Rattus norvegicus Bclaf1 – BCL2-associated transcription factor 1, isoform CRA_a

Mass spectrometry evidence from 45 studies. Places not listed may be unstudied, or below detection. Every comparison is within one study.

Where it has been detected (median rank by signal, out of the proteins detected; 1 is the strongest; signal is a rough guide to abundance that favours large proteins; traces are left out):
- R28 cells  no. 57 of 4200 (1 study)
- INS-1 cells  no. 440 of 5000 (1 study)
- INS-1E cells  no. 930 of 6300 (2 studies, 730 to 1100)
- thymus  no. 900 of 3800 (1 study)
- cardiomyocytes  no. 1000 of 4700 (2 studies, 790 to 1300)
- cardiomyocyte-neuron co-culture  no. 780 of 2500 (1 study)
- neurointermediate lobe of pituitary  no. 1500 of 7800 (1 study)
- cortical neurons  no. 1200 of 4700 (1 study)
- bone marrow mesenchymal stromal cells  no. 1600 of 7300 (1 study)
- ependymal cells  no. 650 of 1100 (1 study)
- oligodendrocyte precursor cells  no. 1100 of 3400 (1 study)
- astrocytes  no. 1200 of 3700 (1 study)
- atrial cardiomyocytes  no. 1400 of 4400 (1 study)
- PC12 cells  no. 1300 of 3600 (1 study)
- cerebellum molecular layer  no. 1700 of 5100 (1 study)
- right atrium  no. 1800 of 5700 (1 study)
- left atrium  no. 1800 of 5600 (1 study)
- cultured neuronal cells  no. 2000 of 6300 (1 study)
- visual cortex  no. 1200 of 1900 (1 study)
- RCS cells  no. 1600 of 3400 (1 study)
- medial prefrontal cortex  no. 1900 of 4500 (1 study)
- prostate  no. 1800 of 3900 (1 study)
- right ventricle  no. 2200 of 5300 (1 study)
- left ventricle  no. 2200 of 5400 (1 study)
- heart  no. 2300 of 5500 (2 studies, 1600 to 3100)
- cerebellar white matter  no. 2300 of 4900 (1 study)
- brain  no. 2600 of 6100 (2 studies, 2400 to 2700)
- hippocampus  no. 2400 of 5200 (6 studies, 1200 to 3200)
- liver  no. 2100 of 3700 (3 studies, 1600 to 2600)
- medial amygdala  no. 2300 of 4500 (1 study)
- cerebral cortex  no. 2400 of 3900 (1 study)
- submandibular gland  no. 2700 of 4700 (1 study)
- nucleus accumbens  no. 3300 of 5900 (2 studies, 2500 to 4000)
- frontal cortex  no. 4300 of 6700 (1 study)
- spinal cord  no. 4800 of 7100 (1 study)

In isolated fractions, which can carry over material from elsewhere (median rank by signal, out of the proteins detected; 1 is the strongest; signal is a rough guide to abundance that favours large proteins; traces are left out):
- INS-1E cells, nucleus  no. 160 of 9300 (1 study)
- forebrain, nucleus  no. 210 of 850 (1 study)
- brain, synaptic vesicles  no. 700 of 3200 (1 study)
- L6 myoblasts, membranes  no. 1600 of 6200 (1 study)

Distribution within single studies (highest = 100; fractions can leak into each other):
- fractions of INS-1E cells: nucleus 100, whole 7, membranes 1, cytoplasm 1

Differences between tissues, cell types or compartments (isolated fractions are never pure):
- Rattus norvegicus INS-1E cells; cytoplasm vs total lysate: 25-fold lower (n=3)
- Rattus norvegicus INS-1E cells; membrane fraction vs total lysate: 11-fold lower (n=3)
- Rattus norvegicus INS-1E cells; nucleus vs total lysate: 14-fold higher (n=3)

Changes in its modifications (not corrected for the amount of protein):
- S422 phosphorylation (B1WC16): differentiated rat L6 myotubes; DNP vs untreated: 5.3-fold lower (n=4)
- S525 phosphorylation (B1WC16): differentiated rat L6 myotubes; thapsigargin vs untreated: 3.2-fold higher (n=4)
- S525 phosphorylation (B1WC16): differentiated rat L6 myotubes; hyperosmotic stress vs untreated: 1.5-fold lower (n=3)
- S531 phosphorylation (B1WC16): differentiated rat L6 myotubes; thapsigargin vs untreated: 2.8-fold higher (n=4)
- S884 and/or S885 phosphorylation (B1WC16): differentiated rat L6 myotubes; thapsigargin vs untreated: quantified only in thapsigargin (n=4)